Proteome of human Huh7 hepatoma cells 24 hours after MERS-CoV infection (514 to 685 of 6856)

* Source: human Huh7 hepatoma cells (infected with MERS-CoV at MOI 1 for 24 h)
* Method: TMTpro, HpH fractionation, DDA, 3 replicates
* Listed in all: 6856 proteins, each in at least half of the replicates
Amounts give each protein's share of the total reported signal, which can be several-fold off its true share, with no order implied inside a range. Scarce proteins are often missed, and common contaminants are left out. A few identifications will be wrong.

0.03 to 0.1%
A1CF (APOBEC1 complementation factor); ACOT1 (Acyl-coenzyme A thioesterase 1); ACSS3 (Acyl-CoA synthetase short-chain family member 3, mitochondrial); AK3 (GTP:AMP phosphotransferase AK3, mitochondrial); AK4 (Adenylate kinase 4, mitochondrial); ANP32A (Acidic leucine-rich nuclear phosphoprotein 32 family member A); APMAP (Adipocyte plasma membrane-associated protein); ARCN1 (Coatomer subunit delta); ASL (Argininosuccinate lyase); ATL3 (Atlastin-3); ATP13A1 (Endoplasmic reticulum transmembrane helix translocase); ATP1B1 (Sodium/potassium-transporting ATPase subunit beta-1); ATP6V1A (V-type proton ATPase catalytic subunit A); C1QBP (Complement component 1 Q subcomponent-binding protein, mitochondrial); CAPRIN1 (Caprin-1); CCAR1 (Cell division cycle and apoptosis regulator protein 1); CDK1 (Cyclin-dependent kinase 1); CERS2 (Ceramide synthase 2); CFL1 (Cofilin-1); CKAP5 (Cytoskeleton-associated protein 5); CLPX (ATP-dependent clpX-like chaperone, mitochondrial); CRYZ (Quinone oxidoreductase); CTNNA1 (Catenin alpha-1); CTNND1 (Catenin delta-1); CUL2 (Cullin-2); CYCS (Cytochrome c).
DDX23 (Probable ATP-dependent RNA helicase DDX23); DDX46 (Probable ATP-dependent RNA helicase DDX46); DECR1 (2,4-dienoyl-CoA reductase [(3E)-enoyl-CoA-producing], mitochondrial); DIAPH1 (Protein diaphanous homolog 1); DKC1 (H/ACA ribonucleoprotein complex subunit DKC1); DLAT (Dihydrolipoyllysine-residue acetyltransferase component of pyruvate dehydrogenase complex, mitochondrial); DNAJA2 (DnaJ homolog subfamily A member 2); DNAJB11 (DnaJ homolog subfamily B member 11); DNAJC13 (DnaJ homolog subfamily C member 13); DNAJC3 (DnaJ homolog subfamily C member 3); EIF3I (Eukaryotic translation initiation factor 3 subunit I); EIF3L (Eukaryotic translation initiation factor 3 subunit L); EIF5B (Eukaryotic translation initiation factor 5B); ELAVL1 (ELAV-like protein 1); ERLIN2 (Erlin-2); ERP44 (Endoplasmic reticulum resident protein 44); EXOSC10 (Exosome complex component 10); FKBP10 (Peptidyl-prolyl cis-trans isomerase FKBP10); FLOT2 (Flotillin-2); FUBP1 (Far upstream element-binding protein 1); FUBP3 (Far upstream element-binding protein 3); GART (Trifunctional purine biosynthetic protein adenosine-3); GBF1 (Golgi-specific brefeldin A-resistance guanine nucleotide exchange factor 1); GDI2 (Rab GDP dissociation inhibitor beta); GFM1 (Elongation factor G, mitochondrial); GK (Glycerol kinase).
GOT1 (Aspartate aminotransferase, cytoplasmic); GPC3 (Glypican-3); GPD2 (Glycerol-3-phosphate dehydrogenase, mitochondrial); GSR (Glutathione reductase, mitochondrial); GSTO1 (Glutathione S-transferase omega-1); GTF3C1 (General transcription factor 3C polypeptide 1); HACD3 (Very-long-chain (3R)-3-hydroxyacyl-CoA dehydratase 3); HADH (Hydroxyacyl-coenzyme A dehydrogenase, mitochondrial); HCFC1 (Host cell factor 1); HMGB2 (High mobility group protein B2); HMGCS1 (Hydroxymethylglutaryl-CoA synthase, cytoplasmic); HNRNPA0 (Heterogeneous nuclear ribonucleoprotein A0); HNRNPAB (Heterogeneous nuclear ribonucleoprotein A/B); HNRNPH1 (Heterogeneous nuclear ribonucleoprotein H); HNRNPUL2 (Heterogeneous nuclear ribonucleoprotein U-like protein 2); HP1BP3 (Heterochromatin protein 1-binding protein 3); HSD17B10 (3-hydroxyacyl-CoA dehydrogenase type-2); HSD17B12 (Very-long-chain 3-oxoacyl-CoA reductase); HSD17B2 (17-beta-hydroxysteroid dehydrogenase type 2); IDE (Insulin-degrading enzyme); IDH3A (Isocitrate dehydrogenase [NAD] subunit alpha, mitochondrial); IGF2BP2 (Insulin-like growth factor 2 mRNA-binding protein 2); IGF2BP3 (Insulin-like growth factor 2 mRNA-binding protein 3); ILF2 (Interleukin enhancer-binding factor 2); LAMB1 (Laminin subunit beta-1); LASP1 (LIM and SH3 domain protein 1).
LIG3 (DNA ligase 3); LMO7 (LIM domain only protein 7); LSS (Lanosterol synthase); MACROH2A1 (Core histone macro-H2A.1); MAN1A1 (Mannosyl-oligosaccharide 1,2-alpha-mannosidase IA); MAOA (Amine oxidase [flavin-containing] A); MAOB (Amine oxidase [flavin-containing] B); MAPRE1 (Microtubule-associated protein RP/EB family member 1); MCM7 (DNA replication licensing factor MCM7); MESD (LRP chaperone MESD); MLEC (Malectin); MOGS (Mannosyl-oligosaccharide glucosidase); MOV10 (Helicase MOV-10); MSH6 (DNA mismatch repair protein Msh6); MTA2 (Metastasis-associated protein MTA2); MYO6 (Unconventional myosin-VI); NAA15 (N-alpha-acetyltransferase 15, NatA auxiliary subunit); NAT10 (RNA cytidine acetyltransferase); NDUFS1 (NADH-ubiquinone oxidoreductase 75 kDa subunit, mitochondrial); NIPSNAP1 (Protein NipSnap homolog 1); NOC3L (Nucleolar complex protein 3 homolog); NSDHL (Sterol-4-alpha-carboxylate 3-dehydrogenase, decarboxylating); NUP107 (Nuclear pore complex protein Nup107); NUP133 (Nuclear pore complex protein Nup133); NUP54 (Nucleoporin p54); OAT (Ornithine aminotransferase, mitochondrial).
OSBP (Oxysterol-binding protein 1); PAICS (Bifunctional phosphoribosylaminoimidazole carboxylase/phosphoribosylaminoimidazole succinocarboxamide synthetase); PCK2 (Phosphoenolpyruvate carboxykinase [GTP], mitochondrial); PCYOX1 (Prenylcysteine oxidase 1); PDHB (Pyruvate dehydrogenase E1 component subunit beta, mitochondrial); PDIA5 (Protein disulfide-isomerase A5); PECR (Peroxisomal trans-2-enoyl-CoA reductase); PES1 (Pescadillo homolog); PLOD3 (Multifunctional procollagen lysine hydroxylase and glycosyltransferase LH3); PLS3 (Plastin-3); POLR2A (DNA-directed RNA polymerase II subunit RPB1); PRKAR2A (cAMP-dependent protein kinase type II-alpha regulatory subunit); PSIP1 (PC4 and SFRS1-interacting protein); PSMA1 (Proteasome subunit alpha type-1); PSMC4 (26S proteasome regulatory subunit 6B); PSMC5 (26S proteasome regulatory subunit 8); PSMC6 (26S proteasome regulatory subunit 10B); PSMD12 (26S proteasome non-ATPase regulatory subunit 12); PSMD13 (26S proteasome non-ATPase regulatory subunit 13); RAB1B (Ras-related protein Rab-1B); RAB7A (Ras-related protein Rab-7a); RAD23B (UV excision repair protein RAD23 homolog B); RANGAP1 (Ran GTPase-activating protein 1); RPL12 (Large ribosomal subunit protein uL11); RPL24 (Large ribosomal subunit protein eL24); RPL34 (Large ribosomal subunit protein eL34).
RPS17 (Small ribosomal subunit protein eS17); RTN4 (Reticulon-4); SART3 (Spliceosome associated factor 3, U4/U6 recycling protein); SCARB2 (Lysosome membrane protein 2); SDHB (Succinate dehydrogenase [ubiquinone] iron-sulfur subunit, mitochondrial); SEC22B (Vesicle-trafficking protein SEC22b); SEC23A (Protein transport protein Sec23A); SEC62 (Translocation protein SEC62); SF3A3 (Splicing factor 3A subunit 3); SFXN1 (Sideroflexin-1); SGPL1 (Sphingosine-1-phosphate lyase 1); SMARCA1 (SWI/SNF-related matrix-associated actin-dependent regulator of chromatin subfamily A member 1); SMARCA4 (SWI/SNF-related matrix-associated actin-dependent regulator of chromatin subfamily A member 4); SMARCA5 (SWI/SNF-related matrix-associated actin-dependent regulator of chromatin subfamily A member 5); SNRNP70 (U1 small nuclear ribonucleoprotein 70 kDa); SRP14 (Signal recognition particle 14 kDa protein); SRP68 (Signal recognition particle subunit SRP68); SRPRA (Signal recognition particle receptor subunit alpha); SRRM2 (Serine/arginine repetitive matrix protein 2); SRRT (Serrate RNA effector molecule homolog); SSBP1 (Single-stranded DNA-binding protein, mitochondrial); ST13 (Hsc70-interacting protein); STT3A (Dolichyl-diphosphooligosaccharide--protein glycosyltransferase subunit STT3A); SUCLA2 (Succinate--CoA ligase [ADP-forming] subunit beta, mitochondrial); THOC2 (THO complex subunit 2); TJP1 (Tight junction protein 1).
TMED10 (Transmembrane emp24 domain-containing protein 10); TMX1 (Thioredoxin-related transmembrane protein 1); TMX2 (Thioredoxin-related transmembrane protein 2); TOMM40 (Mitochondrial import receptor subunit TOM40 homolog); TUBB (Tubulin beta chain); TXNRD1 (Thioredoxin reductase 1, cytoplasmic); UBA6 (Ubiquitin-like modifier-activating enzyme 6); UBTF (Nucleolar transcription factor 1); UBXN4 (UBX domain-containing protein 4); UGP2 (UTP--glucose-1-phosphate uridylyltransferase); USO1 (General vesicular transport factor p115); USP14 (Ubiquitin carboxyl-terminal hydrolase 14); VAPB (Vesicle-associated membrane protein-associated protein B/C); ZC3HAV1 (Zinc finger CCCH-type antiviral protein 1); ZMPSTE24 (CAAX prenyl protease 1 homolog); ZNF638 (Zinc finger protein 638).